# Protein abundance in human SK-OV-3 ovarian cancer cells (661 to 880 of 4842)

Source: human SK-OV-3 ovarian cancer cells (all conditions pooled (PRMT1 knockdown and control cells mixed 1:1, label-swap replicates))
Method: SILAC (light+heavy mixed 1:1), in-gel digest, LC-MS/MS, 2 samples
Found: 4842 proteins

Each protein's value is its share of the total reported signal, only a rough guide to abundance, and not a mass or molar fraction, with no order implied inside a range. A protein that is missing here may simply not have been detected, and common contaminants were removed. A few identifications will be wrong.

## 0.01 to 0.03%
ABCE1
ACSL3
ACTC1/ACTG2/ACTA2/…
AHSA1
AIFM1
AK2
AKR1A1
ALDH3A1
AP1G1
AP2M1
AP3D1
AP3S1
API5
APMAP
APOL2
APRT
ARPC1B
ASPH
ATP5F1D
ATP5MG
BAG2
BUB3
CAB39
CAPNS1
CAT
CBR3
CBX3
CDC37
CDK1
CHCHD3
CMPK1
CNN3
CNOT1
COPS4
CPNE1
CPPED1
CROCC
CTSB
CYRIB
DDX21
DDX46
DDX6
DECR1
DIABLO
DLST
DNAJA1
DNAJB1
DOCK7
DYNC1I2
ECH1
EEF1B2
EIF1AX/EIF1AY
EIF2S2
EIF3B
EIF3F
EIF3I
EIF3M
EIF4A2
EIF4B
EIF6
ERP44
ESD
FAM120A
FARSB
FDPS
FEN1
FERMT2
FLII
FLOT2
FUBP1
FXR1
GARS1
GBE1
GLG1
GLRX3
GSPT1
GTF2I
H2AZ2/H2AZ1
HINT1
HMGB2
HNRNPAB
HNRNPDL
HNRNPUL1
HP1BP3
IDH2
IDH3A
IGF2BP2
IGF2R
IMPDH2
IPO9
ITGA6
ITGAV
ITSN2
KLC1
LAP3
LMAN1
MACF1
MACROH2A1
MAGOHB
MARS1
MCM6
MCU
MIF
MMP1
MOB1A/MOB1B
MT-CO2
MTCH2
MYH10
MYH14
MYO6
NASP
NCEH1
NDUFS1
NDUFS3
NOP58
NQO2
NRDC
NSF
NSFL1C
NUDT5
NUP93
OAT
P3H1
PAFAH1B1
PAFAH1B3
PAK2
PARP4
PARVA
PCYOX1
PFDN2
PFN2
PGAM5
PGLS
PGM3
PGRMC1
PGRMC2
PNN
PODXL
PPA1
PPP1CB
PPP1R12A
PPP1R1B
PPP2CB
PRMT1
PRPF19
PSMB3
PSMB7
PSMD4
PSMD5
PSME1
PTGES3
PTMA
RAB8A
RALB
RANBP1
RANBP2
RANGAP1
RAP1GDS1
RBM3
RNPEP
RPL35
RPL36
RPLP2
RPS24
RPS27
RPS28
RRAS
RRM1
SARNP
SEC61A1
SEPTIN11
SERPINB1
SERPINB9
SF3A3
SKP1
SLC16A3
SLC7A5
SLK
SMARCC2
SNRPA
SNRPA1
SNRPB2
SNRPD1
SNRPD3
SRP68
STRAP
SUCLA2
SUGT1
SUPT6H
SWAP70
TBCB
TBCD
TCEA1
TFG
THOP1
TMED2
TMED7
TMEM109
TMEM33
TNPO1
TOP2A
TRAP1
TSPO
TUBA1A
TUBA4A
TXNDC12
TXNL1
U2AF1
UBA6
UBE2M
UBTF
UFL1
USP5
USP7
USP9X
VAPB
VPS29
XPO7
YARS2
YBX1